# Phosphoproteome of human SGBS cells differentiated with rosiglitazone versus solvent (rows 1–246 of 3947)

Human SGBS preadipocytes were taken through a 12-day serum-free adipogenic protocol. One set received the PPARγ agonist rosiglitazone during the first four days, as in the standard protocol, and the control set received solvent instead. Rosiglitazone activates PPARγ, the master regulator of fat-cell differentiation, so the comparison shows how much a PPARγ agonist adds to the hormone cocktail alone. Phosphopeptides were enriched from whole-cell lysates.

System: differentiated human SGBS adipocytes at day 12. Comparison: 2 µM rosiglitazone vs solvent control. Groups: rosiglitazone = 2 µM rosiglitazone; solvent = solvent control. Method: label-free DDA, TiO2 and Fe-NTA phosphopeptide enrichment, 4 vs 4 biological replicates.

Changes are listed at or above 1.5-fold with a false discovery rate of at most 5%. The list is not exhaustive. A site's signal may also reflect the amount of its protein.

Of 6508 phosphorylation sites compared, 2028 were higher and 1919 lower in “rosiglitazone” than in “solvent”.

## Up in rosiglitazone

| gene | site | accession | protein name | fold change | same direction in | q |
| --- | --- | --- | --- | --- | --- | --- |
| FASN | T1407 | P49327 | Fatty acid synthase | 1200-fold | 4/4 | 7e-08 |
| FASN | S1411 | P49327 | Fatty acid synthase | 1100-fold | 4/4 | 8e-07 |
| PLIN1 | S382 | O60240 | Perilipin-1 | 350-fold | 4/4 | 1e-07 |
| ACACB | S222 | O00763 | Acetyl-CoA carboxylase 2 | 120-fold | 4/4 | 3e-07 |
| PLIN1 | T301 and/or T306 | O60240 | Perilipin-1 | 99-fold | 4/4 | 7e-08 |
| PLIN1 | T299 | O60240 | Perilipin-1 | 84-fold | 4/4 | 7e-08 |
| GPAM | S685 | Q9HCL2 | Glycerol-3-phosphate acyltransferase 1, mitochondrial | 82-fold | 4/4 | 7e-05 |
| AHNAK | S3426 | Q09666 | Neuroblast differentiation-associated protein AHNAK | 77-fold | 4/4 | 2e-05 |
| SKIC2 | S256 | Q15477 | Superkiller complex protein 2 | 72-fold | 4/4 | 0.003 |
| TMEM115 | T329 | Q12893 | Transmembrane protein 115 | 70-fold | 4/4 | 9e-07 |
| PHLDB2 | T898 | Q86SQ0 | Pleckstrin homology-like domain family B member 2 | 67-fold | 3/3 | 0.0001 |
| PPM1H | S289 | Q9ULR3 | Protein phosphatase 1H | 62-fold | 4/4 | 4e-06 |
| ACACB | S195 | O00763 | Acetyl-CoA carboxylase 2 | 62-fold | 4/4 | 1e-06 |
| PNPLA2 | S404 | Q96AD5 | Patatin-like phospholipase domain-containing protein 2 | 55-fold | 4/4 | 0.02 |
| CAVIN2 | S338 and/or S341 | O95810 | Caveolae-associated protein 2 | 55-fold | 4/4 | 2e-07 |
| PLIN1 | S408 | O60240 | Perilipin-1 | 55-fold | 4/4 | 3e-05 |
| SIRT2 | S368 | Q8IXJ6 | NAD-dependent protein deacetylase sirtuin-2 | 55-fold | 4/4 | 1e-07 |
| ACACB | S192 | O00763 | Acetyl-CoA carboxylase 2 | 55-fold | 4/4 | 1e-06 |
| LIPE | S897 | Q05469 | Hormone-sensitive lipase | 52-fold | 4/4 | 1e-06 |
| PLIN4 | S1093 | Q96Q06 | Perilipin-4 | 50-fold | 4/4 | 4e-05 |
| NAV1 | S90 | Q8NEY1 | Neuron navigator 1 | 49-fold | 4/4 | 0.002 |
| PPP1R1B | S102 | Q9UD71 | Protein phosphatase 1 regulatory subunit 1B | 47-fold | 4/4 | 0.0001 |
| ACSS2 | S28 | Q9NR19 | Acetyl-coenzyme A synthetase, cytoplasmic | 47-fold | 4/4 | 1e-06 |
| CAVIN2 | S287 and/or S288 | O95810 | Caveolae-associated protein 2 | 46-fold | 4/4 | 0.0001 |
| SRRM2 | S1081 | Q9UQ35 | Serine/arginine repetitive matrix protein 2 | 46-fold | 4/4 | 4e-06 |
| GPAM | S688 | Q9HCL2 | Glycerol-3-phosphate acyltransferase 1, mitochondrial | 43-fold | 4/4 | 2e-07 |
| SORBS1 | T497 | Q9BX66 | Sorbin and SH3 domain-containing protein 1 | 43-fold | 4/4 | 7e-07 |
| PLIN4 | T1094 | Q96Q06 | Perilipin-4 | 42-fold | 4/4 | 3e-05 |
| RILP | S314 and/or S315 | Q96NA2 | Rab-interacting lysosomal protein | 40-fold | 4/4 | 7e-06 |
| GSTP1 | S43 | P09211 | Glutathione S-transferase P | 39-fold | 4/4 | 0.01 |
| LIPE | S895 | Q05469 | Hormone-sensitive lipase | 38-fold | 4/4 | 2e-06 |
| HTT | S1199 | P42858 | Huntingtin | 37-fold | 4/4 | 6e-07 |
| GYG2 | S420 | O15488 | Glycogenin-2 | 36-fold | 4/4 | 2e-06 |
| PLIN1 | S497 | O60240 | Perilipin-1 | 35-fold | 4/4 | 1e-05 |
| ACACA | S25 | Q13085 | Acetyl-CoA carboxylase 1 | 34-fold | 4/4 | 0.0002 |
| CCNYL1 | S344 | Q8N7R7 | Cyclin-Y-like protein 1 | 34-fold | 4/4 | 8e-06 |
| GPAM | S695 | Q9HCL2 | Glycerol-3-phosphate acyltransferase 1, mitochondrial | 34-fold | 4/4 | 4e-07 |
| KLC4 | S590 | Q9NSK0 | Kinesin light chain 4 | 33-fold | 4/4 | 0.002 |
| FOXO1 | S329 | Q12778 | Forkhead box protein O1 | 32-fold | 4/4 | 0.0002 |
| LIMA1 | S369 | Q9UHB6 | LIM domain and actin-binding protein 1 | 32-fold | 4/4 | 2e-06 |
| CRK | S41 | P46108 | Adapter molecule crk | 32-fold | 4/4 | 0.004 |
| CAVIN2 | S370 | O95810 | Caveolae-associated protein 2 | 31-fold | 4/4 | 1e-06 |
| DIS3L2 | S139 | Q8IYB7 | DIS3-like exonuclease 2 | 30-fold | 4/4 | 4e-06 |
| SOS1 | S1275 | Q07889 | Son of sevenless homolog 1 | 30-fold | 4/4 | 0.002 |
| ZNF579 | S483 | Q8NAF0 | Zinc finger protein 579 | 29-fold | 4/4 | 0.002 |
| PLIN1 | S504 | O60240 | Perilipin-1 | 29-fold | 4/4 | 2e-06 |
| PLIN1 | S499 | O60240 | Perilipin-1 | 29-fold | 4/4 | 2e-06 |
| MINK1 | S701 | Q8N4C8 | Misshapen-like kinase 1 | 29-fold | 4/4 | 3e-05 |
| ALDOA | S36 | P04075 | Fructose-bisphosphate aldolase A | 27-fold | 4/4 | 3e-07 |
| SRRM2 | S1079 | Q9UQ35 | Serine/arginine repetitive matrix protein 2 | 27-fold | 4/4 | 8e-06 |
| FASN | S2198 | P49327 | Fatty acid synthase | 27-fold | 4/4 | 2e-07 |
| ABHD15 | S434 | Q6UXT9 | Protein ABHD15 | 27-fold | 4/4 | 2e-07 |
| PLIN1 | S461 | O60240 | Perilipin-1 | 26-fold | 4/4 | 0.001 |
| SNTB2 | S393 and/or S395 | Q13425 | Beta-2-syntrophin | 26-fold | 4/4 | 0.009 |
| CBL | S483 | P22681 | E3 ubiquitin-protein ligase CBL | 26-fold | 4/4 | 0.01 |
| PDCD4 | S94 | Q53EL6 | Programmed cell death protein 4 | 25-fold | 4/4 | 2e-05 |
| EFS | S331 | O43281 | Embryonal Fyn-associated substrate | 24-fold | 3/3 | 2e-05 |
| PGM1 | T115 | P36871 | Phosphoglucomutase-1 | 24-fold | 4/4 | 0.001 |
| XPO1 | S391 | O14980 | Exportin-1 | 23-fold | 4/4 | 0.005 |
| ACACA | S23 | Q13085 | Acetyl-CoA carboxylase 1 | 23-fold | 4/4 | 5e-05 |
| SORBS1 | S465 | Q9BX66 | Sorbin and SH3 domain-containing protein 1 | 23-fold | 4/4 | 1e-06 |

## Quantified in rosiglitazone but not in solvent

| symbol | residue | accession | protein | replicates detected |
| --- | --- | --- | --- | --- |
| SRP72 | T624 | O76094 | Signal recognition particle subunit SRP72 | 4/4 |
| ESPNL | T389 | Q6ZVH7 | Espin-like protein | 4/4 |
| SIRT2 | T365 | Q8IXJ6 | NAD-dependent protein deacetylase sirtuin-2 | 4/4 |
| ALDOA | S39 | P04075 | Fructose-bisphosphate aldolase A | 4/4 |
| ACACA | S80 | Q13085 | Acetyl-CoA carboxylase 1 | 4/4 |
| BCKDHA | S339 | P12694 | 2-oxoisovalerate dehydrogenase subunit alpha, mitochondrial | 4/4 |
| ANK2 | T3797 | Q01484 | Ankyrin-2 | 4/4 |
| TMCC1 | S382 | O94876 | Transmembrane and coiled-coil domains protein 1 | 4/4 |
| ANK2 | S3802 | Q01484 | Ankyrin-2 | 4/4 |
| STAT5A | S780 | P42229 | Signal transducer and activator of transcription 5A | 4/4 |
| CAVIN2 | S332 | O95810 | Caveolae-associated protein 2 | 4/4 |
| DIS3L2 | S154 | Q8IYB7 | DIS3-like exonuclease 2 | 4/4 |
| ACACB | S1414 | O00763 | Acetyl-CoA carboxylase 2 | 4/4 |
| PCM1 | S65 | Q15154 | Pericentriolar material 1 protein | 4/4 |
| CAVIN2 | S344 | O95810 | Caveolae-associated protein 2 | 4/4 |
| SORBS1 | S665 | Q9BX66 | Sorbin and SH3 domain-containing protein 1 | 4/4 |
| PRR5 | S254 | P85299 | Proline-rich protein 5 | 4/4 |
| TACC2 | S1949 | O95359 | Transforming acidic coiled-coil-containing protein 2 | 4/4 |
| PSMD1 | T270 | Q99460 | 26S proteasome non-ATPase regulatory subunit 1 | 4/4 |
| OSBPL11 | S172 | Q9BXB4 | Oxysterol-binding protein-related protein 11 | 4/4 |
| TJP2 | S266 | Q9UDY2 | Tight junction protein 2 | 4/4 |
| CCDC86 | S18 | Q9H6F5 | Coiled-coil domain-containing protein 86 | 4/4 |
| TERF2IP | S203 | Q9NYB0 | Telomeric repeat-binding factor 2-interacting protein 1 | 4/4 |
| FASN | S286 | P49327 | Fatty acid synthase | 4/4 |
| PLA2G4A | S727 | P47712 | Cytosolic phospholipase A2 | 4/4 |
| SNRNP70 | S410 | P08621 | U1 small nuclear ribonucleoprotein 70 kDa | 4/4 |
| ATL2 | T23 | Q8NHH9 | Atlastin-2 | 4/4 |
| DGAT1 | T12 | O75907 | Diacylglycerol O-acyltransferase 1 | 4/4 |
| NEDD4L | S448 | Q96PU5 | E3 ubiquitin-protein ligase NEDD4-like | 4/4 |
| DMTN | S92 | Q08495 | Dematin | 4/4 |
| PUM2 | S182 | Q8TB72 | Pumilio homolog 2 | 4/4 |
| PRKCD | S302 | Q05655 | Protein kinase C delta type | 4/4 |
| MLXIPL | S602 | Q9NP71 | Carbohydrate-responsive element-binding protein | 4/4 |
| PRRC2A | T782 | P48634 | Protein PRRC2A | 4/4 |
| DAB2IP | S702 | Q5VWQ8 | Disabled homolog 2-interacting protein | 4/4 |
| TBC1D4 | T642 | O60343 | TBC1 domain family member 4 | 4/4 |
| RALGPS2 | T361 | Q86X27 | Ras-specific guanine nucleotide-releasing factor RalGPS2 | 4/4 |
| MCAM | S603 | P43121 | Cell surface glycoprotein MUC18 | 4/4 |
| CLMN | S585 | Q96JQ2 | Calmin | 4/4 |
| AKAP12 | S761 | Q02952 | A-kinase anchor protein 12 | 4/4 |
| USP5 | S783 and/or S785 and/or S787 | P45974 | Ubiquitin carboxyl-terminal hydrolase 5 | 4/4 |
| EPB41 | S664 | P11171 | Protein 4.1 | 4/4 |
| TALDO1 | S205 | P37837 | Transaldolase | 4/4 |
| SH3PXD2A | S639 | Q5TCZ1 | SH3 and PX domain-containing protein 2A | 4/4 |
| PLEKHA5 | S855 | Q9HAU0 | Pleckstrin homology domain-containing family A member 5 | 4/4 |
| GAS2L2 | S316 | Q8NHY3 | GAS2-like protein 2 | 4/4 |
| ACSL1 | S620 | P33121 | Long-chain-fatty-acid--CoA ligase 1 | 4/4 |
| MLXIPL | S196 | Q9NP71 | Carbohydrate-responsive element-binding protein | 4/4 |
| GIGYF2 | S335 | Q6Y7W6 | GRB10-interacting GYF protein 2 | 4/4 |
| PCYT2 | T342 | Q99447 | Ethanolamine-phosphate cytidylyltransferase | 4/4 |
| FXR1 | S406 | P51114 | RNA-binding protein FXR1 | 4/4 |
| WAPL | S221 | Q7Z5K2 | Wings apart-like protein homolog | 4/4 |
| USP16 | S415 | Q9Y5T5 | Ubiquitin carboxyl-terminal hydrolase 16 | 4/4 |
| TACC2 | S962 | O95359 | Transforming acidic coiled-coil-containing protein 2 | 4/4 |
| GYS1 | S727 | P13807 | Glycogen [starch] synthase, muscle | 4/4 |
| KIF21A | S1239 | Q7Z4S6 | Kinesin-like protein KIF21A | 4/4 |
| IARS1 | S1049 | P41252 | Isoleucine--tRNA ligase, cytoplasmic | 4/4 |
| NSRP1 | T275 | Q9H0G5 | Nuclear speckle splicing regulatory protein 1 | 4/4 |
| DOCK11 | S440 | Q5JSL3 | Dedicator of cytokinesis protein 11 | 4/4 |
| LPIN1 | S252 | Q14693 | Phosphatidate phosphatase LPIN1 | 4/4 |
| NHSL3 | S138 | Q9P206 | NHS-like protein 3 | 4/4 |
| PHKA1 | S972 | P46020 | Phosphorylase b kinase regulatory subunit alpha, skeletal muscle isoform | 4/4 |

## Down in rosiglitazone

| gene | residue | protein id | protein name | fold change | same direction in | q |
| --- | --- | --- | --- | --- | --- | --- |
| LTBP2 | T509 | Q14767 | Latent-transforming growth factor beta-binding protein 2 | 55-fold | 4/4 | 6e-06 |
| LTBP1 | S1413 | Q14766 | Latent-transforming growth factor beta-binding protein 1 | 48-fold | 4/4 | 3e-06 |
| SRSF10 | S129 | O75494 | Serine/arginine-rich splicing factor 10 | 44-fold | 3/3 | 4e-06 |
| FBN1 | S2702 | P35555 | Fibrillin-1 | 38-fold | 4/4 | 5e-06 |
| VCAN | S2112 | P13611 | Versican core protein | 30-fold | 4/4 | 4e-07 |
| HNRNPC | S233 | P07910 | Heterogeneous nuclear ribonucleoproteins C1/C2 | 29-fold | 4/4 | 0.0003 |
| TRA2B | S97 | P62995 | Transformer-2 protein homolog beta | 27-fold | 3/3 | 4e-05 |
| LTBP2 | S1395 | Q14767 | Latent-transforming growth factor beta-binding protein 2 | 26-fold | 3/3 | 9e-07 |
| JCAD | S1123 | Q9P266 | Junctional cadherin 5-associated protein | 25-fold | 4/4 | 7e-07 |
| MARCKS | S163 | P29966 | Myristoylated alanine-rich C-kinase substrate | 25-fold | 4/4 | 7e-07 |
| MARCKS | S159 | P29966 | Myristoylated alanine-rich C-kinase substrate | 25-fold | 4/4 | 7e-07 |
| VCAN | S2116 | P13611 | Versican core protein | 23-fold | 4/4 | 3e-06 |
| MAP1S | T638 and/or S640 | Q66K74 | Microtubule-associated protein 1S | 20-fold | 2/2 | 3e-05 |
| NDRG1 | S362 | Q92597 | Protein NDRG1 | 18-fold | 4/4 | 0.0003 |
| CYBRD1 | S284 | Q53TN4 | Plasma membrane ascorbate-dependent reductase CYBRD1 | 17-fold | 4/4 | 3e-07 |
| LTBP1 | S1414 | Q14766 | Latent-transforming growth factor beta-binding protein 1 | 17-fold | 4/4 | 2e-05 |
| TGFB1I1 | S130 | O43294 | Transforming growth factor beta-1-induced transcript 1 protein | 17-fold | 3/3 | 4e-07 |
| CYBRD1 | T285 | Q53TN4 | Plasma membrane ascorbate-dependent reductase CYBRD1 | 17-fold | 4/4 | 5e-07 |
| TMPO | T74 | P42167 | Lamina-associated polypeptide 2, isoforms beta/gamma | 16-fold | 4/4 | 2e-05 |
| CCNYL1 | S105 | Q8N7R7 | Cyclin-Y-like protein 1 | 16-fold | 3/3 | 1e-05 |
| TRA2B | S95 and/or S99 | P62995 | Transformer-2 protein homolog beta | 16-fold | 4/4 | 1e-05 |
| RHBDF1 | S61 | Q96CC6 | Inactive rhomboid protein 1 | 16-fold | 3/3 | 4e-06 |
| PCYT1A | S323 | P49585 | Choline-phosphate cytidylyltransferase A | 16-fold | 4/4 | 0.0002 |
| EMD | S171 | P50402 | Emerin | 16-fold | 4/4 | 2e-05 |
| LTBP1 | S787 | Q14766 | Latent-transforming growth factor beta-binding protein 1 | 16-fold | 2/2 | 0.0002 |
| GREM1 | S137 | O60565 | Gremlin-1 | 16-fold | 4/4 | 4e-06 |
| HMGA1 | S102 and/or S103 | P17096 | High mobility group protein HMG-I/HMG-Y | 15-fold | 4/4 | 1e-06 |
| BOP1 | S126 and/or S127 | Q14137 | Ribosome biogenesis protein BOP1 | 15-fold | 3/3 | 8e-05 |
| ARHGAP21 | S459 | Q5T5U3 | Rho GTPase-activating protein 21 | 14-fold | 3/3 | 8e-07 |
| TNKS1BP1 | T239 | Q9C0C2 | 182 kDa tankyrase-1-binding protein | 14-fold | 4/4 | 1e-05 |
| WAC | S62 | Q9BTA9 | WW domain-containing adapter protein with coiled-coil | 14-fold | 4/4 | 1e-06 |
| JCAD | S885 | Q9P266 | Junctional cadherin 5-associated protein | 14-fold | 4/4 | 4e-05 |
| IPO5 | S652 | O00410 | Importin-5 | 14-fold | 2/2 | 5e-05 |
| ABCC1 | S930 | P33527 | Multidrug resistance-associated protein 1 | 14-fold | 4/4 | 1e-05 |
| PCYT1A | S319 | P49585 | Choline-phosphate cytidylyltransferase A | 13-fold | 4/4 | 3e-05 |
| RBMS3 | S39 | Q6XE24 | RNA-binding motif, single-stranded-interacting protein 3 | 13-fold | 2/2 | 2e-05 |
| MAP1B | T1206 | P46821 | Microtubule-associated protein 1B | 13-fold | 4/4 | 5e-07 |
| PKD2 | S812 | Q13563 | Polycystin-2 | 13-fold | 2/2 | 0.0003 |
| JPH2 | T490 | Q9BR39 | Junctophilin-2 | 12-fold | 4/4 | 0.0009 |
| PTDSS1 | S417 | P48651 | Phosphatidylserine synthase 1 | 12-fold | 3/3 | 0.0001 |
| TMEM94 | S445 | Q12767 | Transmembrane protein 94 | 12-fold | 3/3 | 0.0001 |
| IRAG1 | S689 | Q9Y6F6 | Inositol 1,4,5-triphosphate receptor associated 1 | 12-fold | 4/4 | 6e-06 |
| ERBIN | S852 | Q96RT1 | Erbin | 12-fold | 2/2 | 0.0008 |
| MAP1B | T1811 | P46821 | Microtubule-associated protein 1B | 12-fold | 4/4 | 6e-06 |
| GAS2L3 | T22 | Q86XJ1 | GAS2-like protein 3 | 11-fold | 4/4 | 5e-06 |
| NDRG1 | T328 | Q92597 | Protein NDRG1 | 11-fold | 4/4 | 8e-07 |
| BASP1 | T31 and/or T36 | P80723 | Brain acid soluble protein 1 | 11-fold | 4/4 | 2e-07 |
| PACS1 | T504 | Q6VY07 | Phosphofurin acidic cluster sorting protein 1 | 11-fold | 4/4 | 1e-06 |
| ESYT2 | T705 | A0FGR8 | Extended synaptotagmin-2 | 11-fold | 4/4 | 0.0003 |
| MAP1B | T837 | P46821 | Microtubule-associated protein 1B | 11-fold | 3/3 | 0.04 |
| EHBP1 | S1058 | Q8NDI1 | EH domain-binding protein 1 | 11-fold | 2/2 | 0.0003 |
| SRSF4 | S446 and/or S450 | Q08170 | Serine/arginine-rich splicing factor 4 | 11-fold | 4/4 | 0.0001 |
| ESYT2 | T701 | A0FGR8 | Extended synaptotagmin-2 | 11-fold | 4/4 | 0.0003 |
| IGFBP3 | S202 | P17936 | Insulin-like growth factor-binding protein 3 | 11-fold | 3/3 | 4e-06 |
| PCDH7 | T1013 | O60245 | Protocadherin-7 | 11-fold | 4/4 | 3e-07 |
| ZC3H18 | T162 | Q86VM9 | Zinc finger CCCH domain-containing protein 18 | 11-fold | 2/2 | 0.03 |
| MAP1S | S632 and/or S643 | Q66K74 | Microtubule-associated protein 1S | 11-fold | 2/2 | 0.0001 |
| MARK3 | S469 | P27448 | MAP/microtubule affinity-regulating kinase 3 | 11-fold | 3/3 | 9e-06 |
| ITGA4 | S1021 | P13612 | Integrin alpha-4 | 11-fold | 4/4 | 1e-06 |
| SRSF4 | S444 and/or S448 | Q08170 | Serine/arginine-rich splicing factor 4 | 11-fold | 4/4 | 3e-06 |
| ZNF687 | S1057 | Q8N1G0 | Zinc finger protein 687 | 10-fold | 4/4 | 7e-08 |

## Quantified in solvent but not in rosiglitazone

| symbol | residue | accession | protein name | replicates detected |
| --- | --- | --- | --- | --- |
| CAP1 | S295 | Q01518 | Adenylyl cyclase-associated protein 1 | 4/4 |
| PPP1R14A | S130 | Q96A00 | Protein phosphatase 1 regulatory subunit 14A | 4/4 |
| MAP1B | S1690 | P46821 | Microtubule-associated protein 1B | 4/4 |
| ITGA5 | S123 | P08648 | Integrin alpha-5 | 4/4 |
| AKT1S1 | S247 | Q96B36 | Proline-rich AKT1 substrate 1 | 4/4 |
| MAP1B | S544 | P46821 | Microtubule-associated protein 1B | 4/4 |
| MIA2 | S1198 and/or S1204 | Q96PC5 | Melanoma inhibitory activity protein 2 | 4/4 |
| TNS1 | S1398 | Q9HBL0 | Tensin-1 | 4/4 |
| DOCK7 | S896 and/or S900 | Q96N67 | Dedicator of cytokinesis protein 7 | 4/4 |
| ASMTL | S228 and/or S239 | O95671 | Probable bifunctional dTTP/UTP pyrophosphatase/methyltransferase protein | 4/4 |
| CDC42EP1 | S70 | Q00587 | Cdc42 effector protein 1 | 4/4 |
| IL1RAP | S557 | Q9NPH3 | Interleukin-1 receptor accessory protein | 4/4 |
| HDGFL3 | S121 and/or S122 | Q9Y3E1 | Hepatoma-derived growth factor-related protein 3 | 4/4 |
| EMD | S141 | P50402 | Emerin | 4/4 |
| COL16A1 | T258 | Q07092 | Collagen alpha-1(XVI) chain | 4/4 |
| HIRIP3 | S530 | Q9BW71 | HIRA-interacting protein 3 | 4/4 |
| SH3RF3 | S381 | Q8TEJ3 | E3 ubiquitin-protein ligase SH3RF3 | 4/4 |
| NUMB | T436 | P49757 | Protein numb homolog | 4/4 |
| PPP1R18 | S368 | Q6NYC8 | Phostensin | 4/4 |
| NGDN | S142 and/or S143 | Q8NEJ9 | Neuroguidin | 4/4 |
| SIPA1L1 | S318 | O43166 | Signal-induced proliferation-associated 1-like protein 1 | 4/4 |
| DBN1 | T335 | Q16643 | Drebrin | 4/4 |
| JCAD | S1130 | Q9P266 | Junctional cadherin 5-associated protein | 4/4 |
| SUN2 | S38 | Q9UH99 | SUN domain-containing protein 2 | 4/4 |
| MAP1B | T908 | P46821 | Microtubule-associated protein 1B | 4/4 |
| CAP1 | S301 | Q01518 | Adenylyl cyclase-associated protein 1 | 4/4 |
| LPAR1 | S347 | Q92633 | Lysophosphatidic acid receptor 1 | 4/4 |
| ARHGAP21 | S443 | Q5T5U3 | Rho GTPase-activating protein 21 | 4/4 |
| PDLIM2 | S154 | Q96JY6 | PDZ and LIM domain protein 2 | 4/4 |
| PPFIA1 | S668 | Q13136 | Liprin-alpha-1 | 4/4 |
| LPAR1 | S346 | Q92633 | Lysophosphatidic acid receptor 1 | 4/4 |
| MON1A | S107 and/or S108 | Q86VX9 | Vacuolar fusion protein MON1 homolog A | 4/4 |
| PLEKHB1 | S128 and/or T129 | Q9UF11 | Pleckstrin homology domain-containing family B member 1 | 4/4 |
| MIA2 | T1200 and/or S1202 | Q96PC5 | Melanoma inhibitory activity protein 2 | 4/4 |
| PLEKHG2 | T1257 and/or S1266 | Q9H7P9 | Pleckstrin homology domain-containing family G member 2 | 4/4 |
| MAP1A | S2427 | P78559 | Microtubule-associated protein 1A | 4/4 |
| CDH11 | S788 and/or T791 | P55287 | Cadherin-11 | 4/4 |
| CEP170 | T1023 | Q5SW79 | Centrosomal protein of 170 kDa | 4/4 |
| SUN2 | S12 | Q9UH99 | SUN domain-containing protein 2 | 4/4 |
| AKAP12 | S645 and/or T646 | Q02952 | A-kinase anchor protein 12 | 4/4 |
| TRA2B | S83 and/or S85 and/or S87 | P62995 | Transformer-2 protein homolog beta | 4/4 |
| MYADM | S16 | Q96S97 | Myeloid-associated differentiation marker | 4/4 |
| PPFIBP1 | T538 | Q86W92 | Liprin-beta-1 | 4/4 |
| FBN1 | S2557 | P35555 | Fibrillin-1 | 4/4 |
| ZEB1 | S646 | P37275 | Zinc finger E-box-binding homeobox 1 | 4/4 |
| PTPN14 | S620 | Q15678 | Tyrosine-protein phosphatase non-receptor type 14 | 4/4 |
| EPS8 | S625 | Q12929 | Epidermal growth factor receptor kinase substrate 8 | 4/4 |
| FARP1 | S433 | Q9Y4F1 | FERM, ARHGEF and pleckstrin domain-containing protein 1 | 4/4 |
| CDC42EP1 | S73 and/or S77 | Q00587 | Cdc42 effector protein 1 | 4/4 |
| TJP1 | S899 | Q07157 | Tight junction protein 1 | 4/4 |
| PML | S535 | P29590 | Protein PML | 4/4 |
| MAP1A | S2018 | P78559 | Microtubule-associated protein 1A | 4/4 |
| TGOLN2 | S314 | O43493 | Trans-Golgi network integral membrane protein 2 | 4/4 |
| AHNAK | S41 | Q09666 | Neuroblast differentiation-associated protein AHNAK | 4/4 |
| PPP6R1 | T524 | Q9UPN7 | Serine/threonine-protein phosphatase 6 regulatory subunit 1 | 4/4 |
| RHBDF1 | S60 | Q96CC6 | Inactive rhomboid protein 1 | 4/4 |
| LTBP2 | S506 | Q14767 | Latent-transforming growth factor beta-binding protein 2 | 4/4 |
| FLNB | S2325 | O75369 | Filamin-B | 4/4 |
| MOV10L1 | S360 | Q9BXT6 | RNA helicase Mov10l1 | 4/4 |
| PRKAA1 | S356 and/or S360 | Q13131 | 5'-AMP-activated protein kinase catalytic subunit alpha-1 | 4/4 |
| JPH2 | S469 | Q9BR39 | Junctophilin-2 | 4/4 |
| SLC17A5 | S16 | Q9NRA2 | Sialin | 4/4 |

Rosiglitazone raises sites on lipid-droplet and fat-synthesis proteins such as FASN, PLIN1, PLIN4, ACACB, GPAM, PNPLA2 and LIPE. Sites on extracellular-matrix and TGF-beta-binding proteins (LTBP1, LTBP2, FBN1, VCAN) fall, consistent with more complete conversion to adipocytes.